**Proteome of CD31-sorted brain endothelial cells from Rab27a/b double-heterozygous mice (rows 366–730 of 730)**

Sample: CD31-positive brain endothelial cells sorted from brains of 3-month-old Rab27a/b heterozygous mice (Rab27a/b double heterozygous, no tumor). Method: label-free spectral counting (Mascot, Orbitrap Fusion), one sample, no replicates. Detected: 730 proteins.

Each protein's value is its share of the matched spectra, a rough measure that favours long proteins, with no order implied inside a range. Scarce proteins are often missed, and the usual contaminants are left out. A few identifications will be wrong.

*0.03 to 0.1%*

| gene | description |
| --- | --- |
| Abcc4 | ATP-binding cassette sub-family C member 4 |
| Abhd14b | Putative protein-lysine deacylase ABHD14B |
| Ablim1 | Actin-binding LIM protein 1 |
| Acad9 | Complex I assembly factor ACAD9, mitochondrial |
| Acads | Short-chain specific acyl-CoA dehydrogenase, mitochondrial |
| Aco1 | Cytoplasmic aconitate hydratase |
| Acot2 | Acyl-coenzyme A thioesterase 2, mitochondrial |
| Acot9 | Acyl-coenzyme A thioesterase 9, mitochondrial |
| Actl6a | Actin-like protein 6A |
| Actr2 | Actin-related protein 2 |
| Adam10 | Disintegrin and metalloproteinase domain-containing protein 10 |
| Adh1 | Alcohol dehydrogenase 1 |
| Adh5 | Alcohol dehydrogenase class-3 |
| Adsl | Adenylosuccinate lyase |
| Alad | Delta-aminolevulinic acid dehydratase |
| Aldh3a2 | Aldehyde dehydrogenase family 3 member A2 |
| Aldh4a1 | Delta-1-pyrroline-5-carboxylate dehydrogenase, mitochondrial |
| Aldh6a1 | Methylmalonate-semialdehyde/malonate-semialdehyde dehydrogenase [acylating], mitochondrial |
| Ankrd13a | Ankyrin repeat domain-containing protein 13A |
| Anp32b | Acidic leucine-rich nuclear phosphoprotein 32 family member B |
| Anp32e | Acidic leucine-rich nuclear phosphoprotein 32 family member E |
| Ap1g1 | AP-1 complex subunit gamma-1 |
| Ap1m1 | AP-1 complex subunit mu-1 |
| Ap2a2 | AP-2 complex subunit alpha-2 |
| Ap2m1 | AP-2 complex subunit mu |
| Api5 | Apoptosis inhibitor 5 |
| Apmap | Adipocyte plasma membrane-associated protein |
| Apoa1 | Apolipoprotein A-I |
| Arcn1 | Coatomer subunit delta |
| Arf6 | ADP-ribosylation factor 6 |
| Arhgef2 | Rho guanine nucleotide exchange factor 2 |
| Arpc1b | Actin-related protein 2/3 complex subunit 1B |
| Arpc2 | Actin-related protein 2/3 complex subunit 2 |
| Arpc4 | Actin-related protein 2/3 complex subunit 4 |
| Asah1 | Acid ceramidase |
| Atox1 | Copper transport protein ATOX1 |
| Atp1b3 | Sodium/potassium-transporting ATPase subunit beta-3 |
| Atp5pd | ATP synthase peripheral stalk subunit d, mitochondrial |
| Atp5po | ATP synthase peripheral stalk subunit OSCP, mitochondrial |
| Atp6v1a | V-type proton ATPase catalytic subunit A |
| Atp6v1b2 | V-type proton ATPase subunit B, brain isoform |
| Atp6v1e1 | V-type proton ATPase subunit E 1 |
| Blvra | Biliverdin reductase A |
| Bzw1 | eIF5-mimic protein 2 |
| Cald1 | Caldesmon 1 |
| Capn1 | Calpain-1 catalytic subunit |
| Capza1 | F-actin-capping protein subunit alpha-1 |
| Cav2 | Caveolin-2 |
| Cbx1 | Chromobox protein homolog 1 |
| Ccdc141 | Coiled-coil domain-containing protein 141 |
| Cct4 | T-complex protein 1 subunit delta |
| Cct5 | T-complex protein 1 subunit epsilon |
| Cct7 | T-complex protein 1 subunit eta |
| Cert1 | Ceramide transfer protein |
| Cgnl1 | Cingulin-like protein 1 |
| Clic5 | Chloride intracellular channel protein 5 |
| Clip1 | CAP-Gly domain-containing linker protein 1 |
| Clta | Clathrin light chain A |
| Cmpk1 | UMP-CMP kinase |
| Cnn3 | Calponin-3 |
| Cnpy2 | Protein canopy homolog 2 |
| Copb2 | Coatomer subunit beta' |
| Copg1 | Coatomer subunit gamma-1 |
| Coro1b | Coronin-1B |
| Cox4i1 | Cytochrome c oxidase subunit 4 isoform 1, mitochondrial |
| Cox6b1 | Cytochrome c oxidase subunit 6B1 |
| Cpne3 | Copine-3 |
| Cpt1a | Carnitine O-palmitoyltransferase 1, liver isoform |
| Cr1l | Complement component receptor 1-like protein |
| Crk | Adapter molecule crk |
| Csnk2a1 | Casein kinase II subunit alpha |
| Csprs | Component of Sp100-rs |
| Cstb | Cystatin-B |
| Ctbp1 | C-terminal-binding protein 1 |
| Ctsd | Cathepsin D |
| Cyb5a | Cytochrome b5 |
| Cyc1 | Cytochrome c1, heme protein, mitochondrial |
| Dcps | m7GpppX diphosphatase |
| Dctn1 | Dynactin subunit 1 |
| Ddah1 | N(G),N(G)-dimethylarginine dimethylaminohydrolase 1 |
| Ddost | Dolichyl-diphosphooligosaccharide--protein glycosyltransferase 48 kDa subunit |
| Ddx1 | ATP-dependent RNA helicase DDX1 |
| Ddx19a | ATP-dependent RNA helicase DDX19A |
| Decr1 | 2,4-dienoyl-CoA reductase [(3E)-enoyl-CoA-producing], mitochondrial |
| Dek | Protein DEK |
| Dhx15 | ATP-dependent RNA helicase DHX15 |
| Dhx9 | ATP-dependent RNA helicase A |
| Dlst | Dihydrolipoyllysine-residue succinyltransferase component of 2-oxoglutarate dehydrogenase complex, mitochondrial |
| Dnajb6 | DnaJ homolog subfamily B member 6 |
| Dnajc8 | DnaJ homolog subfamily C member 8 |
| Dynll2 | Dynein light chain 2, cytoplasmic |
| Ech1 | Delta(3,5)-Delta(2,4)-dienoyl-CoA isomerase, mitochondrial |
| Echs1 | Enoyl-CoA hydratase, mitochondrial |
| Eci1 | Enoyl-CoA delta isomerase 1, mitochondrial |
| Eef1d | Elongation factor 1-delta |
| Eftud2 | 116 kDa U5 small nuclear ribonucleoprotein component |
| Ehd1 | EH domain-containing protein 1 |
| Eif2s1 | Eukaryotic translation initiation factor 2 subunit 1 |
| Eif3e | Eukaryotic translation initiation factor 3 subunit E |
| Eif3f | Eukaryotic translation initiation factor 3 subunit F |
| Eif3i | Eukaryotic translation initiation factor 3 subunit I |
| Eif3j1 | Eukaryotic translation initiation factor 3 subunit J-A |
| Eif3l | Eukaryotic translation initiation factor 3 subunit L |
| Eif4h | Eukaryotic translation initiation factor 4H |
| Eif5a | Eukaryotic translation initiation factor 5A-1 |
| Eml2 | Echinoderm microtubule-associated protein-like 2 |
| Eng | Endoglin |
| Epn2 | Epsin-2 |
| Eps15l1 | Epidermal growth factor receptor substrate 15-like 1 |
| Erg | Transcriptional regulator ERG |
| Erlin2 | Erlin-2 |
| Ero1a | ERO1-like protein alpha |
| Erp29 | Endoplasmic reticulum resident protein 29 |
| Esd | S-formylglutathione hydrolase |
| Ewsr1 | RNA-binding protein EWS |
| F11r | Junctional adhesion molecule A |
| Farsb | Phenylalanine--tRNA ligase beta subunit |
| Fcgrt | IgG receptor FcRn large subunit p51 |
| Fga | Fibrinogen alpha chain |
| Fkbp4 | Peptidyl-prolyl cis-trans isomerase FKBP4 |
| Fmo1 | Flavin-containing monooxygenase 1 |
| Fmo2 | Dimethylaniline monooxygenase [N-oxide-forming] 2 |
| Fus | RNA-binding protein FUS |
| Gars1 | Glycine--tRNA ligase |
| Gatd3 | Glutamine amidotransferase-like class 1 domain-containing protein 3, mitochondrial |
| Gbe1 | 1,4-alpha-glucan-branching enzyme |
| Glo1 | Lactoylglutathione lyase |
| Gltp | Glycolipid transfer protein |
| Gna11 | Guanine nucleotide-binding protein subunit alpha-11 |
| Gnaq | Guanine nucleotide-binding protein G(q) subunit alpha |
| Gnb2 | Guanine nucleotide-binding protein G(I)/G(S)/G(T) subunit beta-2 |
| Gsr | Glutathione reductase, mitochondrial |
| Gstm7 | Glutathione S-transferase Mu 7 |
| Gtf2i | General transcription factor II-I |
| H1-2 | Histone H1.2 |
| H2-D1 | H-2 class I histocompatibility antigen, D-B alpha chain |
| H2az1 | Histone H2A.Z |
| Hadh | Hydroxyacyl-coenzyme A dehydrogenase, mitochondrial |
| Hadhb | Trifunctional enzyme subunit beta, mitochondrial |
| Hdgfl3 | Hepatoma-derived growth factor-related protein 3 |
| Hibadh | 3-hydroxyisobutyrate dehydrogenase, mitochondrial |
| Hint1 | Adenosine 5'-monophosphoramidase HINT1 |
| Hnrnpa0 | Heterogeneous nuclear ribonucleoprotein A0 |
| Hnrnpa1 | Heterogeneous nuclear ribonucleoprotein A1 |
| Hnrnpc | Heterogeneous nuclear ribonucleoproteins C1/C2 |
| Hnrnph1 | Heterogeneous nuclear ribonucleoprotein H |
| Hnrnpr | Heterogeneous nuclear ribonucleoprotein Q |
| Hsd17b4 | Peroxisomal multifunctional enzyme type 2 |
| Hspe1 | 10 kDa heat shock protein, mitochondrial |
| Idh1 | Isocitrate dehydrogenase [NADP] cytoplasmic |
| Idh2 | Isocitrate dehydrogenase [NADP], mitochondrial |
| Idh3a | Isocitrate dehydrogenase [NAD] subunit alpha, mitochondrial |
| Ifi47 | GTP-binding protein |
| Igf1r | Insulin-like growth factor 1 receptor |
| Ilf2 | Interleukin enhancer-binding factor 2 |
| Ilf3 | Interleukin enhancer-binding factor 3 |
| Ilk | Scaffold protein ILK |
| Immt | MICOS complex subunit Mic60 |
| Impdh1 | Inosine-5'-monophosphate dehydrogenase 1 |
| Inpp1 | Inositol polyphosphate 1-phosphatase |
| Isg15 | Ubiquitin-like protein ISG15 |
| Itpr3 | Inositol 1,4,5-trisphosphate-gated calcium channel ITPR3 |
| Jcad | Junctional cadherin 5-associated protein |
| Jup | Junction plakoglobin |
| Khdrbs1 | KH domain-containing, RNA-binding, signal transduction-associated protein 1 |
| Lamc1 | Laminin subunit gamma-1 |
| Lamp2 | Lysosome-associated membrane glycoprotein 2 |
| Lap3 | Cytosol aminopeptidase |
| Lasp1 | LIM and SH3 domain protein 1 |
| Lxn | Latexin |
| Lypla1 | Acyl-protein thioesterase 1 |
| M6pr | Cation-dependent mannose-6-phosphate receptor |
| Maob | Amine oxidase [flavin-containing] B |
| Map4 | Microtubule-associated protein 4 |
| Mapk1 | Mitogen-activated protein kinase 1 |
| Mapre1 | Microtubule-associated protein RP/EB family member 1 |
| Mat2a | S-adenosylmethionine synthase isoform type-2 |
| Mif | Macrophage migration inhibitory factor |
| Mtap | S-methyl-5'-thioadenosine phosphorylase |
| Mtco2 | Cytochrome c oxidase subunit 2 |
| Myg1 | MYG1 exonuclease |
| Mylk | Myosin light chain kinase, smooth muscle |
| Myo1c | Unconventional myosin-Ic |
| Nap1l4 | Nucleosome assembly protein 1-like 4 |
| Naxd | ATP-dependent (S)-NAD(P)H-hydrate dehydratase |
| Ndufa10 | NADH dehydrogenase [ubiquinone] 1 alpha subcomplex subunit 10, mitochondrial |
| Ndufa4 | Cytochrome c oxidase subunit NDUFA4 |
| Ndufs1 | NADH-ubiquinone oxidoreductase 75 kDa subunit, mitochondrial |
| Ndufs3 | NADH dehydrogenase [ubiquinone] iron-sulfur protein 3, mitochondrial |
| Nedd4 | E3 ubiquitin-protein ligase NEDD4 |
| Nid1 | Nidogen-1 |
| Nme1 | Nucleoside diphosphate kinase A |
| Nono | Non-POU domain-containing octamer-binding protein |
| Npepl1 | Probable aminopeptidase NPEPL1 |
| Npepps | Puromycin-sensitive aminopeptidase |
| Nqo2 | Ribosyldihydronicotinamide dehydrogenase [quinone] |
| Nt5c2 | Cytosolic purine 5'-nucleotidase |
| Nucb1 | Nucleobindin-1 |
| Numa1 | Nuclear mitotic apparatus protein 1 |
| Nutf2 | Nuclear transport factor 2 |
| Ocln | Occludin |
| Ola1 | Obg-like ATPase 1 |
| Ostf1 | Osteoclast-stimulating factor 1 |
| Otub1 | Ubiquitin thioesterase OTUB1 |
| Oxsr1 | Serine/threonine-protein kinase OSR1 |
| P01631 | Ig kappa chain V-II region 26-10 |
| Pa2g4 | Proliferation-associated protein 2G4 |
| Pacsin2 | Protein kinase C and casein kinase substrate in neurons protein 2 |
| Pafah1b2 | Platelet-activating factor acetylhydrolase IB subunit alpha2 |
| Pakap | PALM2-AKAP2 fusion protein |
| Pcbp2 | Poly(rC)-binding protein 2 |
| Pcca | Propionyl-CoA carboxylase alpha chain, mitochondrial |
| Pdcd10 | Programmed cell death protein 10 |
| Pdcd6 | Programmed cell death protein 6 |
| Pde2a | cGMP-dependent 3',5'-cyclic phosphodiesterase |
| Pdha1 | Pyruvate dehydrogenase E1 component subunit alpha, somatic form, mitochondrial |
| Pdlim5 | PDZ and LIM domain protein 5 |
| Pea15 | Astrocytic phosphoprotein PEA-15 |
| Pgls | 6-phosphogluconolactonase |
| Pgrmc1 | Membrane-associated progesterone receptor component 1 |
| Phb1 | Prohibitin 1 |
| Phb2 | Prohibitin-2 |
| Picalm | Phosphatidylinositol-binding clathrin assembly protein |
| Pir | Pirin |
| Plcb3 | 1-phosphatidylinositol 4,5-bisphosphate phosphodiesterase beta-3 |
| Ppid | Peptidyl-prolyl cis-trans isomerase D |
| Ppm1f | Protein phosphatase 1F |
| Ppp2ca | Serine/threonine-protein phosphatase 2A catalytic subunit alpha isoform |
| Prep | Prolyl endopeptidase |
| Prkacb | cAMP-dependent protein kinase catalytic subunit beta |
| Prkar1a | cAMP-dependent protein kinase type I-alpha regulatory subunit |
| Prkar2a | cAMP-dependent protein kinase type II-alpha regulatory subunit |
| Prkcsh | Glucosidase 2 subunit beta |
| Prpf19 | Pre-mRNA-processing factor 19 |
| Psma1 | Proteasome subunit alpha type-1 |
| Psma2 | Proteasome subunit alpha type-2 |
| Psma4 | Proteasome subunit alpha type-4 |
| Psma5 | Proteasome subunit alpha type-5 |
| Psma6 | Proteasome subunit alpha type-6 |
| Psmb1 | Proteasome subunit beta type-1 |
| Psmb2 | Proteasome subunit beta type-2 |
| Psmb5 | Proteasome subunit beta type-5 |
| Psmb6 | Proteasome subunit beta type-6 |
| Psmc2 | 26S proteasome regulatory subunit 7 |
| Psmc5 | 26S proteasome regulatory subunit 8 |
| Psmd11 | 26S proteasome non-ATPase regulatory subunit 11 |
| Psmd13 | 26S proteasome non-ATPase regulatory subunit 13 |
| Psmd2 | 26S proteasome non-ATPase regulatory subunit 2 |
| Psmd5 | 26S proteasome non-ATPase regulatory subunit 5 |
| Psme2 | Proteasome activator complex subunit 2 |
| Ptgr3 | Prostaglandin reductase-3 |
| Pura | Transcriptional activator protein Pur-alpha |
| Purb | Transcriptional regulator protein Pur-beta |
| Pxn | Paxillin |
| Pygb | Glycogen phosphorylase, brain form |
| Qdpr | Dihydropteridine reductase |
| Rab10 | Ras-related protein Rab-10 |
| Rab21 | Ras-related protein Rab-21 |
| Rab2a | Ras-related protein Rab-2A |
| Rad23b | UV excision repair protein RAD23 homolog B |
| Raly | RNA-binding protein Raly |
| Ranbp1 | Ran-specific GTPase-activating protein |
| Rap1gds1 | Rap1 GTPase-GDP dissociation stimulator 1 |
| Rbm14 | RNA-binding protein 14 |
| Rbmx | RNA-binding motif protein, X chromosome |
| Rcn2 | Reticulocalbin-2 |
| Rpl10a | Large ribosomal subunit protein uL1 |
| Rpl12 | Large ribosomal subunit protein uL11 |
| Rpl17 | Large ribosomal subunit protein uL22 |
| Rpl22 | Large ribosomal subunit protein eL22 |
| Rpl23a | Large ribosomal subunit protein uL23 |
| Rpl5 | Large ribosomal subunit protein uL18 |
| Rpl6 | Large ribosomal subunit protein eL6 |
| Rplp2 | Large ribosomal subunit protein P2 |
| Rpn2 | Dolichyl-diphosphooligosaccharide--protein glycosyltransferase subunit 2 |
| Rps13 | Small ribosomal subunit protein uS15 |
| Rps16 | Small ribosomal subunit protein uS9 |
| Rps18 | Small ribosomal subunit protein uS13 |
| Rps2 | Small ribosomal subunit protein uS5 |
| Rps20 | Small ribosomal subunit protein uS10 |
| Rps25 | Small ribosomal subunit protein eS25 |
| Rps3a | Small ribosomal subunit protein eS1 |
| Rps5 | Small ribosomal subunit protein uS7 |
| Rps6ka1 | Ribosomal protein S6 kinase alpha-1 |
| Rps7 | Small ribosomal subunit protein eS7 |
| Rps9 | Small ribosomal subunit protein uS4 |
| Rtcb | RNA-splicing ligase RtcB homolog |
| Rtn3 | Reticulon-3 |
| Rtn4 | Reticulon-4 |
| Ruvbl1 | RuvB-like 1 |
| Sacm1l | Phosphatidylinositol-3-phosphatase SAC1 |
| Sae1 | SUMO-activating enzyme subunit 1 |
| Sar1a | Small COPII coat GTPase SAR1A |
| Sars1 | Serine--tRNA ligase, cytoplasmic |
| Sdhb | Succinate dehydrogenase [ubiquinone] iron-sulfur subunit, mitochondrial |
| Sephs1 | Selenide, water dikinase 1 |
| Septin8 | Septin-8 |
| Septin9 | Septin-9 |
| Serpina1a | Alpha-1-antitrypsin 1-1 |
| Sf3b2 | Splicing factor 3B subunit 2 |
| Sf3b3 | Splicing factor 3B subunit 3 |
| Sh3glb1 | Endophilin-B1 |
| Skp1 | S-phase kinase-associated protein 1 |
| Slc16a1 | Monocarboxylate transporter 1 |
| Slc25a12 | Electrogenic aspartate/glutamate antiporter SLC25A12, mitochondrial |
| Slc25a3 | Solute carrier family 25 member 3 |
| Slc38a3 | Sodium-coupled neutral amino acid transporter 3 |
| Slco1a4 | Solute carrier organic anion transporter family member 1A4 |
| Slfn5 | Schlafen family member 5 |
| Smc1a | Structural maintenance of chromosomes protein 1A |
| Smc3 | Structural maintenance of chromosomes protein 3 |
| Snrpa | U1 small nuclear ribonucleoprotein A |
| Snrpb | Small nuclear ribonucleoprotein-associated protein B |
| Snx3 | Sorting nexin-3 |
| Snx6 | Sorting nexin-6 |
| Sod2 | Superoxide dismutase [Mn], mitochondrial |
| Sorbs2 | Sorbin and SH3 domain-containing protein 2 |
| Spock2 | Testican-2 |
| Srgap2 | SLIT-ROBO Rho GTPase-activating protein 2 |
| Srrt | Serrate RNA effector molecule homolog |
| Srsf5 | Serine/arginine-rich splicing factor 5 |
| Ssb | Lupus La protein homolog |
| Stk24 | Serine/threonine-protein kinase 24 |
| Stmn1 | Stathmin |
| Stom | Stomatin |
| Stx12 | Syntaxin-12 |
| Sucla2 | Succinate--CoA ligase [ADP-forming] subunit beta, mitochondrial |
| Sugt1 | Protein SGT1 homolog |
| Swap70 | Switch-associated protein 70 |
| Tagln | Transgelin |
| Tcea1 | Transcription elongation factor A protein 1 |
| Tcp1 | T-complex protein 1 subunit alpha |
| Tmem109 | Voltage-gated monoatomic cation channel TMEM109 |
| Tmem30a | Cell cycle control protein 50A |
| Tmod3 | Tropomodulin-3 |
| Tmx3 | Protein disulfide-isomerase TMX3 |
| Tollip | Toll-interacting protein |
| Tpd52 | Tumor protein D52 |
| Tpd52l2 | Tumor protein D54 |
| Tpm1 | Tropomyosin alpha-1 chain |
| Trim28 | Transcription intermediary factor 1-beta |
| Tsn | Translin |
| Tuba4a | Tubulin alpha-4A chain |
| Tubb2a | Tubulin beta-2A chain |
| Twf1 | Twinfilin-1 |
| Txn | Thioredoxin |
| Txndc12 | Thioredoxin domain-containing protein 12 |
| Txndc17 | Thioredoxin domain-containing protein 17 |
| Txnl1 | Thioredoxin-like protein 1 |
| Txnrd1 | Thioredoxin reductase 1, cytoplasmic |
| U2af2 | Splicing factor U2AF 65 kDa subunit |
| Ube2i | SUMO-conjugating enzyme UBC9 |
| Ube2l3 | Ubiquitin-conjugating enzyme E2 L3 |
| Uchl1 | Ubiquitin carboxyl-terminal hydrolase isozyme L1 |
| Uggt1 | UDP-glucose:glycoprotein glucosyltransferase 1 |
| Uqcrfs1 | Cytochrome b-c1 complex subunit Rieske, mitochondrial |
| Uso1 | General vesicular transport factor p115 |
| Vamp2 | Vesicle-associated membrane protein 2 |
| Vps26a | Vacuolar protein sorting-associated protein 26A |
| Vwa5a | von Willebrand factor A domain-containing protein 5A |
| Xpnpep1 | Xaa-Pro aminopeptidase 1 |
| Xrn2 | 5'-3' exoribonuclease 2 |
| Ybx1 | Y-box-binding protein 1 |
| Yes1 | Tyrosine-protein kinase Yes |
| Ywhag | 14-3-3 protein gamma |